**Drosophila melanogaster CG17331, Proteasome subunit beta [Q9VJJ0]**

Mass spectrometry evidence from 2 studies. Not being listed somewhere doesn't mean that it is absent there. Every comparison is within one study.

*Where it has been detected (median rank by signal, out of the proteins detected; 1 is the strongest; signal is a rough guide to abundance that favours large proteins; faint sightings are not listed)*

whole body; #660 of 3100 (1 study)
male accessory gland; #840 of 1500 (1 study)
female reproductive tract; #1100 of 1700 (1 study)